## Protein content of extracellular vesicles from vehicle-treated human MDA-MB-231 breast cancer cells [1-386 of 1934]

MDA-MB-231 triple-negative breast cancer cells were given ligand buffer in place of TGF-β3, then kept in serum-free medium for two days. Extracellular vesicles were isolated from the conditioned medium and equal numbers of vesicles were analysed by label-free proteomics. These are the control vesicles in a study of how TGF-β, by lowering the small GTPase RAB27B, alters vesicle release and cargo. RAB27B helps multivesicular bodies dock at the plasma membrane so that their intraluminal vesicles are released as exosomes.

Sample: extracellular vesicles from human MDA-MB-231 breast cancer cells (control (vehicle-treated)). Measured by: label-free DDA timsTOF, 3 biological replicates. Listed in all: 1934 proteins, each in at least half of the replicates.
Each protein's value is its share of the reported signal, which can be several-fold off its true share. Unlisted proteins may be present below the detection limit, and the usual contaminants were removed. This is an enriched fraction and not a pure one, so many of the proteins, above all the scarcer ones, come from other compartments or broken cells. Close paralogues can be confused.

1. SRGN [P10124] [4.9%, annotated in: cytoplasmic granule and cytolytic granule]
2. LGALS3BP [Q08380] [4.2%, annotated in: secreted and extracellular space]
3. APP [P05067] [2.7%, annotated in: cell membrane and membrane]
4. SDC1 [P18827] [2%, annotated in: membrane and secreted]
5. ACTB [P60709] [1.9%, annotated in: cytoplasm and cytoskeleton]
6. PTX3 [P26022] [1.9%, annotated in: secreted]
7. H2AC14/H2AC12/H2AJ/… [Q99878] [1.5%, annotated in: nucleus and chromosome]
8. H4C1 [P62805] [1.5%, annotated in: nucleus and chromosome]
9. SDC4 [P31431] [1.4%, annotated in: membrane and secreted]
10. AGRN [O00468] [1.4%, annotated in: secreted and extracellular space]
11. THBS1 [P07996] [1.1%, annotated in: secreted and cell surface]
12. H2BC14/H2BC15/H2BC9/… [Q99879] [1.1%, annotated in: nucleus and chromosome]
13. LAMB1 [P07942] [1%, annotated in: secreted and extracellular space]
14. LAMC1 [P11047] [1%, annotated in: secreted and extracellular space]
15. LAMA5 [O15230] [0.92%, annotated in: secreted and extracellular space]
16. HSPG2 [P98160] [0.85%, annotated in: secreted and extracellular space]
17. MFGE8 [Q08431] [0.83%, annotated in: membrane and secreted]
18. TNC [Q4LE33] [0.78%]
19. RPS27A/UBB [P62979] [0.76%, annotated in: cytoplasm and nucleus]
20. TUBA1B [P68363] [0.69%, annotated in: cytoplasm and cytoskeleton]
21. EEF1A1P5/EEF1A1 [Q5VTE0] [0.66%, annotated in: cytoplasm]
22. H3C15 [Q71DI3] [0.64%, annotated in: nucleus and chromosome]
23. ITGB1 [P05556] [0.62%, annotated in: cell membrane and cell projection]
24. SLC1A5 [Q15758] [0.62%, annotated in: cell membrane and melanosome]
25. GAPDH [P04406] [0.61%, annotated in: cytoplasm and cytosol]
26. FN1 [P02751] [0.58%, annotated in: secreted and extracellular space]
27. TINAGL1 [Q9GZM7] [0.57%, annotated in: secreted]
28. SDCBP [O00560] [0.56%, annotated in: cell junction and focal adhesion]
29. LGALS1 [P09382] [0.56%, annotated in: secreted and extracellular space]
30. MYO1D [O94832] [0.54%, annotated in: cytoplasm and perikaryon]
31. CALM1 [P0DP23] [0.52%, annotated in: cytoplasm and cytoskeleton]
32. LOXL2 [Q9Y4K0] [0.52%, annotated in: secreted and extracellular space]
33. ITM2B [Q9Y287] [0.51%, annotated in: Golgi and cell membrane]
34. HSPA8 [P11142] [0.5%, annotated in: cytoplasm and melanosome]
35. ANXA2/ANXA2P2 [P07355] [0.49%, annotated in: secreted and extracellular space]
36. GIPC1 [O14908] [0.47%, annotated in: cytoplasm and membrane]
37. APLP2 [Q06481] [0.46%, annotated in: cell membrane and nucleus]
38. CFL1 [P23528] [0.44%, annotated in: nucleus and cytoplasm]
39. PPIA [P62937] [0.43%, annotated in: cytoplasm and secreted]
40. PKM [P14618] [0.43%, annotated in: cytoplasm and nucleus]
41. COL4A2 [P08572] [0.4%, annotated in: secreted and extracellular space]
42. NT5E [P21589] [0.38%, annotated in: cell membrane]
43. TUBB4B [P68371] [0.38%, annotated in: cytoplasm and cytoskeleton]
44. CSF1 [P09603] [0.37%, annotated in: cell membrane and secreted]
45. HSP90AB1 [P08238] [0.34%, annotated in: cytoplasm and melanosome]
46. GRN [P28799] [0.34%, annotated in: secreted and lysosome]
47. VCP [P55072] [0.34%, annotated in: cytoplasm and cytosol]
48. CLU [P10909] [0.33%, annotated in: secreted and cytoplasm]
49. FLNA [Q60FE5] [0.33%]
50. ACTC1/ACTA1/ACTA2/… [P68032] [0.33%, annotated in: cytoplasm and cytoskeleton]
51. CSE1L [P55060] [0.32%, annotated in: cytoplasm and nucleus]
52. SLC3A2 [P08195] [0.31%, annotated in: apical cell membrane and cell membrane]
53. ENO1 [P06733] [0.31%, annotated in: cytoplasm and cell membrane]
54. GNB2 [P62879] [0.3%, annotated in: cytoplasm and perinuclear region]
55. CD9 [P21926] [0.3%, annotated in: cell membrane and membrane]
56. MYH9 [P35579] [0.3%, annotated in: cytoplasm and cytoskeleton]
57. COL4A1 [P02462] [0.3%, annotated in: secreted and extracellular space]
58. RPS8 [P62241] [0.3%, annotated in: cytoplasm and membrane]
59. ITGA3 [P26006] [0.29%, annotated in: cell membrane and cell projection]
60. TUBB [P07437] [0.29%, annotated in: cytoplasm and cytoskeleton]
61. L1CAM [P32004] [0.28%, annotated in: cell membrane and cell projection]
62. CTSD [P07339] [0.28%, annotated in: lysosome and melanosome]
63. PTTG1IP [P53801] [0.27%, annotated in: membrane and cytoplasm]
64. CLTC [Q00610] [0.26%, annotated in: cytoplasmic vesicle membrane and membrane]
65. PFN1 [P07737] [0.25%, annotated in: cytoplasm and cytoskeleton]
66. ATP1A1 [P05023] [0.25%, annotated in: cell membrane and basolateral cell membrane]
67. EDIL3 [O43854] [0.25%, annotated in: secreted]
68. HSP90AA1 [P07900] [0.25%, annotated in: nucleus and cytoplasm]
69. ACTN4 [O43707] [0.24%, annotated in: nucleus and cytoplasm]
70. COL8A1 [P27658] [0.23%, annotated in: secreted and extracellular space]
71. HSPA6/HSPA7 [P17066] [0.23%]
72. CD81 [P60033] [0.23%, annotated in: cell membrane and basolateral cell membrane]
73. CP [P00450] [0.23%, annotated in: secreted]
74. RPL14 [P50914] [0.23%, annotated in: cytoplasm]
75. ACTG1 [P63261] [0.22%, annotated in: cytoplasm and cytoskeleton]
76. GNB1 [P62873] [0.22%]
77. RPS16 [P62249] [0.21%, annotated in: cytoplasm and nucleus]
78. CD44 [P16070] [0.21%, annotated in: cell membrane and cell projection]
79. GNAI2 [P04899] [0.21%, annotated in: cytoplasm and cytoskeleton]
80. VIM [P08670] [0.2%, annotated in: cytoplasm and cytoskeleton]
81. CLIC1 [O00299] [0.2%, annotated in: nucleus and cytoplasm]
82. TGM2 [P21980] [0.19%, annotated in: cytoplasm and cytosol]
83. YWHAE [P62258] [0.19%, annotated in: nucleus and cytoplasm]
84. C3 [P01024] [0.19%, annotated in: secreted and cell surface]
85. MSN [P26038] [0.19%, annotated in: cell membrane and cytoplasm]
86. RPL7 [P18124] [0.18%, annotated in: cytoplasm]
87. H2BC21/H2BC3/H2BC17/… [Q16778] [0.18%, annotated in: nucleus and chromosome]
88. TCP1 [P17987] [0.18%, annotated in: cytoplasm and cytosol]
89. SLC7A5 [Q01650] [0.18%, annotated in: apical cell membrane and cell membrane]
90. PSAP [P07602] [0.18%, annotated in: lysosome and secreted]
91. RPL7A [P62424] [0.17%, annotated in: cytoplasm]
92. RPL6 [Q02878] [0.17%, annotated in: cytoplasm and cytosol]
93. PLAU [P00749] [0.17%, annotated in: secreted]
94. ANXA6 [P08133] [0.17%, annotated in: cytoplasm and melanosome]
95. CCN1 [O00622] [0.17%, annotated in: secreted]
96. RPL4 [P36578] [0.17%, annotated in: cytoplasm]
97. SLC2A1 [P11166] [0.17%, annotated in: cell membrane and melanosome]
98. LDHA [P00338] [0.17%, annotated in: cytoplasm]
99. MVP [Q14764] [0.17%, annotated in: cytoplasm and nucleus]
100. HSPA5 [P11021] [0.16%, annotated in: endoplasmic reticulum and melanosome]
101. LAMB2 [P55268] [0.16%, annotated in: secreted and extracellular space]
102. PRSS23 [O95084] [0.16%, annotated in: secreted]
103. RAB14 [P61106] [0.16%, annotated in: recycling endosome and early endosome membrane]
104. RAB6A/RAB6B [P20340] [0.16%, annotated in: Golgi and cytoplasmic vesicle]
105. FAM120A [Q9NZB2] [0.15%, annotated in: cytoplasm and cell membrane]
106. COL18A1 [P39060] [0.15%, annotated in: secreted and extracellular space]
107. PDCD6IP [Q8WUM4] [0.15%, annotated in: cytoplasm and cytosol]
108. FLNB [O75369] [0.15%, annotated in: cytoplasm and cell cortex]
109. NDRG1 [Q92597] [0.15%, annotated in: cytoplasm and cytosol]
110. EEF2 [P13639] [0.15%, annotated in: cytoplasm and nucleus]
111. AHNAK [Q09666] [0.14%, annotated in: nucleus]
112. ABR [Q12979] [0.14%, annotated in: cell projection and dendritic spine]
113. TUBA1A/TUBA3C/TUBA3E [Q71U36] [0.14%, annotated in: cytoplasm and cytoskeleton]
114. ANXA1 [P04083] [0.14%, annotated in: nucleus and cytoplasm]
115. LDLR [P01130] [0.14%, annotated in: cell membrane and membrane]
116. F3 [P13726] [0.14%, annotated in: membrane and secreted]
117. FASN [P49327] [0.14%, annotated in: cytoplasm and melanosome]
118. HLA-A [P04439] [0.14%, annotated in: cell membrane and endoplasmic reticulum]
119. CD59 [P13987] [0.14%, annotated in: cell membrane and secreted]
120. RAB1A [P62820] [0.14%, annotated in: Golgi and endoplasmic reticulum]
121. MYO1C [O00159] [0.14%, annotated in: cytoplasm and nucleus]
122. RPS11 [P62280] [0.14%, annotated in: cytoplasm and nucleus]
123. SPTBN1 [Q01082] [0.14%, annotated in: cytoplasm and cytoskeleton]
124. CD151 [P48509] [0.14%, annotated in: cell membrane]
125. LAMP1 [P11279] [0.14%, annotated in: lysosome and endosome membrane]
126. RPS2 [P15880] [0.14%, annotated in: cytoplasm and nucleus]
127. TFRC [P02786] [0.13%, annotated in: cell membrane and melanosome]
128. YWHAZ [P63104] [0.13%, annotated in: cytoplasm and melanosome]
129. ATP1B3 [P54709] [0.13%, annotated in: apical cell membrane and basolateral cell membrane]
130. RPLP0 [P05388] [0.13%, annotated in: nucleus and cytoplasm]
131. IQGAP1 [P46940] [0.13%, annotated in: cell membrane and nucleus]
132. RPS3A [P61247] [0.13%, annotated in: cytoplasm and nucleus]
133. QSOX1 [O00391] [0.13%, annotated in: Golgi and secreted]
134. CRIM1 [Q9NZV1] [0.13%, annotated in: secreted and cell membrane]
135. RPL18A [Q02543] [0.13%, annotated in: cytoplasm]
136. CHMP5 [Q9NZZ3] [0.12%, annotated in: cytoplasm and cytosol]
137. CPNE8 [Q86YQ8] [0.12%]
138. ADAM10 [O14672] [0.12%, annotated in: cell membrane and Golgi]
139. CDC42 [P60953] [0.12%, annotated in: cell membrane and cytoplasm]
140. TUBB8 [Q3ZCM7] [0.12%, annotated in: cytoplasm and cytoskeleton]
141. MYL6 [P60660] [0.12%]
142. ADGRE5 [P48960] [0.12%, annotated in: cell membrane and secreted]
143. ALDOA [P04075] [0.12%, annotated in: cytoplasm and myofibril]
144. PLOD1 [Q02809] [0.12%, annotated in: rough endoplasmic reticulum membrane]
145. GPC1 [P35052] [0.12%, annotated in: cell membrane and endosome]
146. PXDN [Q92626] [0.12%, annotated in: secreted and extracellular space]
147. EIF4A1 [P60842] [0.12%, annotated in: cytoplasm and perinuclear region]
148. AXL [P30530] [0.12%, annotated in: cell membrane]
149. RPS6 [P62753] [0.12%, annotated in: cytoplasm and nucleus]
150. S100A10 [P60903] [0.12%]
151. PCNA [P12004] [0.11%, annotated in: nucleus]
152. RCN1 [Q15293] [0.11%, annotated in: endoplasmic reticulum]
153. RPL13A [P40429] [0.11%, annotated in: cytoplasm]
154. GNAS [Q5JWF2] [0.11%, annotated in: cell membrane and apical cell membrane]
155. C4A/C4B [P0C0L4] [0.11%, annotated in: secreted and synapse]
156. RHOC [P08134] [0.11%, annotated in: cell membrane and cleavage furrow]
157. PODXL [O00592] [0.11%, annotated in: apical cell membrane and cell projection]
158. RPL18 [Q07020] [0.11%, annotated in: cytoplasm and cytosol]
159. XRCC5 [P13010] [0.11%, annotated in: nucleus and nucleolus]
160. TPI1 [P60174] [0.11%, annotated in: cytoplasm]
161. FBN1 [P35555] [0.11%, annotated in: secreted and extracellular space]
162. RPS9 [P46781] [0.11%, annotated in: cytoplasm and nucleus]
163. COL5A1 [P20908] [0.1%, annotated in: secreted and extracellular space]
164. RPL3 [P39023] [0.1%, annotated in: nucleus and nucleolus]
165. H2AX [P16104] [0.1%, annotated in: nucleus and chromosome]
166. S100A11 [P31949] [0.1%, annotated in: cytoplasm and nucleus]
167. RAC1/RAC3 [P63000] [0.1%, annotated in: cell membrane and melanosome]
168. NAP1L1 [P55209] [0.099%, annotated in: nucleus and melanosome]
169. CNP [P09543] [0.099%, annotated in: membrane and melanosome]
170. RPS3 [P23396] [0.098%, annotated in: cytoplasm and nucleus]
171. CCT6A [P40227] [0.097%, annotated in: cytoplasm]
172. RPS4X [P62701] [0.097%, annotated in: cytoplasm and nucleus]
173. MYOF [Q9NZM1] [0.097%, annotated in: cell membrane and nucleus]
174. HSP90B1 [P14625] [0.096%, annotated in: endoplasmic reticulum and sarcoplasmic reticulum lumen]
175. EHD1 [Q9H4M9] [0.096%, annotated in: recycling endosome membrane and early endosome membrane]
176. RPL15 [P61313] [0.096%, annotated in: cytoplasm]
177. ACLY [P53396] [0.095%, annotated in: cytoplasm and cytosol]
178. TPM4 [P67936] [0.095%, annotated in: cytoplasm and cytoskeleton]
179. ITGA6 [P23229] [0.094%, annotated in: cell membrane]
180. ACTN1 [P12814] [0.093%, annotated in: cytoplasm and cytoskeleton]
181. PSMA4 [P25789] [0.093%, annotated in: cytoplasm and nucleus]
182. PSMB3 [P49720] [0.093%, annotated in: cytoplasm and nucleus]
183. GPRC5A [Q8NFJ5] [0.092%, annotated in: cell membrane and cytoplasmic vesicle membrane]
184. HSPA1A [P0DMV8] [0.091%, annotated in: cytoplasm and nucleus]
185. PEBP1 [P30086] [0.091%, annotated in: cytoplasm]
186. PPP1CA [P62136] [0.091%, annotated in: cytoplasm and nucleus]
187. CCT2 [P78371] [0.091%, annotated in: cytoplasm]
188. FTL [P02792] [0.091%, annotated in: cytoplasmic vesicle and autophagosome]
189. EEF1G [P26641] [0.09%]
190. RPSA [P08865] [0.09%, annotated in: cell membrane and cytoplasm]
191. NUMA1 [Q14980] [0.09%, annotated in: nucleus and nucleoplasm]
192. MARCKS [P29966] [0.09%, annotated in: cell membrane and cytoplasm]
193. COL6A3 [P12111] [0.09%, annotated in: secreted and extracellular space]
194. H2AC6/H2AC25/H2AC4 [Q93077] [0.089%, annotated in: nucleus and chromosome]
195. MACROH2A1 [O75367] [0.086%, annotated in: nucleus and chromosome]
196. EPHA2 [P29317] [0.086%, annotated in: cell membrane and cell projection]
197. KIF5B [P33176] [0.086%, annotated in: cytoplasm and cytoskeleton]
198. PLOD3 [O60568] [0.085%, annotated in: rough endoplasmic reticulum and endoplasmic reticulum]
199. GANAB [Q14697] [0.085%, annotated in: endoplasmic reticulum and Golgi]
200. SPTAN1 [Q13813] [0.085%, annotated in: cytoplasm and cytoskeleton]
201. SET/SETSIP [Q01105] [0.085%, annotated in: cytoplasm and cytosol]
202. CCT3 [P49368] [0.085%, annotated in: cytoplasm]
203. RTN4 [Q6IPN0] [0.084%]
204. ANXA5 [P08758] [0.084%]
205. HYOU1 [Q9Y4L1] [0.082%, annotated in: endoplasmic reticulum]
206. LLGL1 [Q15334] [0.082%, annotated in: early endosome membrane and Golgi]
207. PCBP1 [Q15365] [0.082%, annotated in: nucleus and cytoplasm]
208. RAB7A [P51149] [0.082%, annotated in: cytoplasmic vesicle and phagosome membrane]
209. PRDX1 [Q06830] [0.081%, annotated in: cytoplasm and melanosome]
210. SPARC [P09486] [0.081%, annotated in: secreted and extracellular space]
211. LDHB [P07195] [0.081%, annotated in: cytoplasm and mitochondrion]
212. MYO1B [O43795] [0.081%]
213. GAS6 [Q14393] [0.081%, annotated in: secreted]
214. GNA11 [P29992] [0.081%, annotated in: cell membrane and cytoplasm]
215. NRP1 [O14786] [0.08%, annotated in: secreted and mitochondrion]
216. DLL4 [Q9NR61] [0.079%, annotated in: cell membrane]
217. ARF1/ARF3 [P84077] [0.079%, annotated in: Golgi and synapse]
218. NBEA [Q8NFP9] [0.079%, annotated in: cytoplasm and membrane]
219. RPS26/RPS26P11 [P62854] [0.079%, annotated in: cytoplasm and cytosol]
220. SNX5 [Q9Y5X3] [0.079%, annotated in: endosome and early endosome]
221. CAD [P27708] [0.078%, annotated in: cytoplasm and nucleus]
222. CFP [P27918] [0.078%, annotated in: secreted]
223. RPL17 [P18621] [0.077%, annotated in: cytoplasm]
224. CCT5 [P48643] [0.077%, annotated in: cytoplasm and cytoskeleton]
225. XRCC6 [P12956] [0.077%, annotated in: nucleus and chromosome]
226. CCT7 [Q99832] [0.077%, annotated in: cytoplasm]
227. RPS18 [P62269] [0.075%, annotated in: cytoplasm]
228. RPL5 [P46777] [0.075%, annotated in: cytoplasm and nucleus]
229. ACTR3 [P61158] [0.075%, annotated in: cytoplasm and cytoskeleton]
230. BASP1 [P80723] [0.075%, annotated in: cell membrane and cell projection]
231. PGAM1 [P18669] [0.075%]
232. GLUL [P15104] [0.075%, annotated in: cytoplasm and cytosol]
233. RPL13 [P26373] [0.075%, annotated in: cytoplasm]
234. DYNC1H1 [Q14204] [0.075%, annotated in: cytoplasm and cytoskeleton]
235. RPL19 [P84098] [0.074%, annotated in: cytoplasm]
236. CCN2 [P29279] [0.074%, annotated in: secreted and extracellular space]
237. LRP1 [Q07954] [0.074%, annotated in: cell membrane and membrane]
238. RPS10 [P46783] [0.073%, annotated in: cytoplasm and nucleus]
239. DTX2 [Q86UW9] [0.073%, annotated in: cytoplasm and nucleus]
240. CCT8 [P50990] [0.073%, annotated in: cytoplasm and cytoskeleton]
241. TSPAN4 [O14817] [0.073%, annotated in: cell membrane]
242. CTSB [P07858] [0.073%, annotated in: lysosome and melanosome]
243. SOD3 [P08294] [0.072%, annotated in: secreted and extracellular space]
244. Serum amyloid A protein (B2R5G8) [0.072%]
245. YWHAB [P31946] [0.071%, annotated in: cytoplasm and melanosome]
246. RPS5 [P46782] [0.071%, annotated in: cytoplasm and nucleus]
247. RPL8 [P62917] [0.071%, annotated in: cytoplasm]
248. RPLP2 [P05387] [0.071%]
249. S100A6 [P06703] [0.07%, annotated in: nucleus and cytoplasm]
250. FTH1 [P02794] [0.07%, annotated in: cytoplasm and lysosome]
251. ATP1B1 [P05026] [0.069%, annotated in: cell membrane and apical cell membrane]
252. BSG [P35613] [0.069%, annotated in: melanosome and cell membrane]
253. LAMA3 [Q16787] [0.069%, annotated in: secreted and extracellular space]
254. PCSK9 [Q8NBP7] [0.069%, annotated in: cytoplasm and secreted]
255. WDR1 [O75083] [0.069%, annotated in: cytoplasm and cytoskeleton]
256. HSPH1 [Q92598] [0.069%, annotated in: cytoplasm]
257. TKT [P29401] [0.068%]
258. TACSTD2 [P09758] [0.068%, annotated in: membrane]
259. GLG1 [Q92896] [0.068%, annotated in: Golgi and cytoplasm]
260. PRDX4 [Q13162] [0.067%, annotated in: cytoplasm and endoplasmic reticulum]
261. GDI2 [P50395] [0.067%, annotated in: cytoplasm and membrane]
262. PRPF40A [O75400] [0.067%, annotated in: nucleus]
263. SOD1 [P00441] [0.067%, annotated in: cytoplasm and nucleus]
264. PSMA5 [P28066] [0.067%, annotated in: cytoplasm and nucleus]
265. GSTP1 [P09211] [0.067%, annotated in: cytoplasm and mitochondrion]
266. RHOG [P84095] [0.067%, annotated in: cell membrane]
267. RPL23 [P62829] [0.067%, annotated in: cytoplasm]
268. PRDX6 [P30041] [0.066%, annotated in: cytoplasm and lysosome]
269. ENG [P17813] [0.066%, annotated in: cell membrane]
270. CCT4 [P50991] [0.066%, annotated in: cytoplasm and melanosome]
271. CHD7 [Q9P2D1] [0.066%, annotated in: nucleus and nucleolus]
272. RAB10 [P61026] [0.066%, annotated in: cytoplasmic vesicle membrane and Golgi]
273. PSMA1 [P25786] [0.066%, annotated in: cytoplasm and nucleus]
274. ARCN1 [P48444] [0.066%, annotated in: cytoplasm and Golgi]
275. DMBT1 [Q9UGM3] [0.065%, annotated in: secreted]
276. RPL27A [P46776] [0.065%, annotated in: cytoplasm]
277. VTA1 [Q9NP79] [0.064%, annotated in: cytoplasm and endosome membrane]
278. GNAI3 [P08754] [0.064%, annotated in: cytoplasm and cell membrane]
279. COPB2 [P35606] [0.064%, annotated in: cytoplasm and cytosol]
280. COLGALT1 [Q8NBJ5] [0.064%, annotated in: endoplasmic reticulum]
281. PLEC [Q15149] [0.063%, annotated in: cytoplasm and cytoskeleton]
282. SLC39A14 [Q15043] [0.063%, annotated in: cell membrane and apical cell membrane]
283. CD82 [P27701] [0.063%, annotated in: cell membrane and cytoplasmic vesicle]
284. PGK1 [P00558] [0.063%, annotated in: cytoplasm and cytosol]
285. MYADM [Q96S97] [0.062%, annotated in: membrane]
286. LCP1 [P13796] [0.062%, annotated in: cytoplasm and cytoskeleton]
287. GPX3 [P22352] [0.062%, annotated in: secreted]
288. PSMA7 [O14818] [0.062%, annotated in: cytoplasm and nucleus]
289. RAP1A [P62834] [0.062%, annotated in: cell membrane and cytoplasm]
290. SERPINE1 [P05121] [0.061%, annotated in: secreted]
291. RFTN1 [Q14699] [0.061%, annotated in: cell membrane and cytoplasm]
292. RPL29 [P47914] [0.061%, annotated in: cytoplasm]
293. CLSTN1 [O94985] [0.061%, annotated in: postsynaptic cell membrane and endoplasmic reticulum]
294. MATN2 [O00339] [0.061%, annotated in: secreted]
295. NIBAN1 [Q9BZQ8] [0.06%, annotated in: cytoplasm and membrane]
296. TPP2 [P29144] [0.06%, annotated in: cytoplasm and nucleus]
297. MCAM [P43121] [0.06%, annotated in: membrane]
298. MTHFD1 [P11586] [0.06%, annotated in: cytoplasm]
299. BROX [Q5VW32] [0.06%, annotated in: nucleus]
300. DDX5 [P17844] [0.059%, annotated in: nucleus and nucleolus]
301. ITGA2 [P17301] [0.059%, annotated in: membrane]
302. TMSB4X [P62328] [0.059%, annotated in: cytoplasm and cytoskeleton]
303. HNRNPC [P07910] [0.059%, annotated in: nucleus]
304. RPLP1 [P05386] [0.059%]
305. PSMB1 [P20618] [0.058%, annotated in: cytoplasm and nucleus]
306. ECM1 [Q16610] [0.058%, annotated in: secreted and extracellular space]
307. RPL12 [P30050] [0.058%, annotated in: cytoplasm]
308. RPL28 [P46779] [0.058%, annotated in: cytoplasm]
309. YWHAQ [P27348] [0.057%, annotated in: cytoplasm]
310. PFKP [Q01813] [0.057%, annotated in: cytoplasm]
311. TLN1 [Q9Y490] [0.057%, annotated in: cell projection and ruffle membrane]
312. KPNB1 [Q14974] [0.057%, annotated in: cytoplasm and nucleus]
313. ARF4 [P18085] [0.057%, annotated in: Golgi and membrane]
314. AHCY [P23526] [0.057%, annotated in: cytoplasm and melanosome]
315. IPO5 [O00410] [0.056%, annotated in: cytoplasm and nucleus]
316. RPL27 [P61353] [0.056%, annotated in: cytoplasm and cytosol]
317. RAC2 [P15153] [0.056%, annotated in: cytoplasm]
318. AP1M1 [Q9BXS5] [0.056%, annotated in: Golgi and cytoplasmic vesicle]
319. RPL30 [P62888] [0.056%, annotated in: cytoplasm]
320. PLAT [P00750] [0.056%, annotated in: secreted and extracellular space]
321. RPS13 [P62277] [0.056%, annotated in: cytoplasm and nucleus]
322. PTK7 [Q13308] [0.056%, annotated in: membrane and cell junction]
323. TMSB10 [P63313] [0.056%, annotated in: cytoplasm and cytoskeleton]
324. RPS14 [P62263] [0.055%, annotated in: cytoplasm and nucleus]
325. PSMA6 [P60900] [0.055%, annotated in: cytoplasm and nucleus]
326. RAB11B/RAB11A [Q15907] [0.055%, annotated in: recycling endosome membrane and cytoplasmic vesicle]
327. GNA13 [Q14344] [0.055%, annotated in: cell membrane and melanosome]
328. NME2/NME2P1/NME1 [P22392] [0.055%, annotated in: cytoplasm and cell projection]
329. RAB5C [P51148] [0.055%, annotated in: cell membrane and early endosome membrane]
330. IGSF8 [Q969P0] [0.054%, annotated in: cell membrane]
331. DNAJA1 [P31689] [0.054%, annotated in: membrane and cytoplasm]
332. RPL21 [P46778] [0.054%, annotated in: cytoplasm and cytosol]
333. RAP1B/RAP1BL [P61224] [0.054%, annotated in: cell membrane and cytoplasm]
334. PTMA [P06454] [0.054%, annotated in: nucleus]
335. NPM1 [P06748] [0.054%, annotated in: nucleus and nucleolus]
336. ITGAV [P06756] [0.053%, annotated in: cell membrane and cell junction]
337. EZR [P15311] [0.053%, annotated in: apical cell membrane and cell projection]
338. TUBB6 [Q9BUF5] [0.052%, annotated in: cytoplasm and cytoskeleton]
339. SERINC1 [Q9NRX5] [0.052%, annotated in: endoplasmic reticulum]
340. IGF2R [P11717] [0.052%, annotated in: Golgi and endosome membrane]
341. HAPLN3 [Q96S86] [0.052%, annotated in: secreted and extracellular space]
342. SERPINA3 [P01011] [0.051%, annotated in: secreted]
343. VCAN [P13611] [0.051%, annotated in: secreted and extracellular space]
344. PSMA3 [P25788] [0.051%, annotated in: cytoplasm and nucleus]
345. B2M [P61769] [0.051%, annotated in: secreted and cell surface]
346. NIBAN2 [Q96TA1] [0.05%, annotated in: cytoplasm and cytosol]
347. FBLN1 [P23142] [0.05%, annotated in: secreted and extracellular space]
348. TUBA1C [Q9BQE3] [0.05%, annotated in: cytoplasm and cytoskeleton]
349. TSG101 [Q99816] [0.05%, annotated in: cytoplasm and early endosome membrane]
350. ALCAM [Q13740] [0.05%, annotated in: cell membrane and cell projection]
351. PSMB2 [P49721] [0.05%, annotated in: cytoplasm and nucleus]
352. YBX1 [P67809] [0.049%, annotated in: cytoplasm and nucleus]
353. UBA1 [P22314] [0.049%, annotated in: cytoplasm and mitochondrion]
354. GAA [P10253] [0.049%, annotated in: lysosome]
355. CORO1C [Q9ULV4] [0.049%, annotated in: cell membrane and cell projection]
356. ACTR1A [P61163] [0.049%, annotated in: cytoplasm and cytoskeleton]
357. TPM3 [Q5HYB6] [0.049%]
358. RAN [P62826] [0.049%, annotated in: nucleus and cytoplasm]
359. PSMB6 [P28072] [0.049%, annotated in: cytoplasm and nucleus]
360. PSMA2 [P25787] [0.049%, annotated in: cytoplasm and nucleus]
361. EGFR [P00533] [0.049%, annotated in: cell membrane and endoplasmic reticulum]
362. GOLM1 [Q8NBJ4] [0.048%, annotated in: Golgi]
363. FLNC [Q14315] [0.048%, annotated in: cytoplasm and membrane]
364. ARRDC1 [Q8N5I2] [0.048%, annotated in: cell membrane]
365. HSPB1 [P04792] [0.047%, annotated in: cytoplasm and nucleus]
366. ARHGDIA [P52565] [0.047%, annotated in: cytoplasm]
367. SEPTIN2 [Q15019] [0.047%, annotated in: cytoplasm and cytoskeleton]
368. RPL10A [P62906] [0.047%, annotated in: cytoplasm]
369. IST1 [P53990] [0.047%, annotated in: cytoplasmic vesicle and cytoplasm]
370. PLXNB2 [O15031] [0.047%, annotated in: cell membrane]
371. GPI [P06744] [0.047%, annotated in: cytoplasm and secreted]
372. PLAUR [Q03405] [0.047%, annotated in: cell membrane and cell projection]
373. RACK1 [P63244] [0.047%, annotated in: cell membrane and cytoplasm]
374. P4HA1 [P13674] [0.046%, annotated in: endoplasmic reticulum]
375. LAMP2 [P13473] [0.046%, annotated in: lysosome and endosome membrane]
376. CAP1 [Q01518] [0.046%, annotated in: cell membrane]
377. MDH1 [P40925] [0.046%, annotated in: cytoplasm and cytosol]
378. PRMT5 [O14744] [0.046%, annotated in: cytoplasm and nucleus]
379. VWA1 [Q6PCB0] [0.046%, annotated in: secreted and extracellular space]
380. PSMB5 [P28074] [0.046%, annotated in: cytoplasm and nucleus]
381. SLC7A1 [P30825] [0.046%, annotated in: cell membrane]
382. RPL11 [P62913] [0.046%, annotated in: nucleus and nucleolus]
383. TARS1 [P26639] [0.046%, annotated in: cytoplasm]
384. YWHAG [P61981] [0.046%, annotated in: cytoplasm and cytosol]
385. MYL12A/MYL12B [P19105] [0.045%]
386. RPS20 [P60866] [0.045%, annotated in: cytoplasm]

Values are each protein's share of the total protein signal in the vesicles, not absolute amounts. The most abundant proteins include serglycin, syndecan-1 and -4 and syntenin-1; the syndecans and syntenin-1 belong to the syndecan–syntenin route of exosome cargo loading. Lactadherin, galectin-3-binding protein, integrin β1 and CD73 (NT5E) are also prominent. Basement-membrane and matrix proteins (laminins, agrin, perlecan, fibronectin, thrombospondin-1) and histones rank high as well, so part of this signal may come from material co-isolated with the vesicles rather than from vesicle cargo.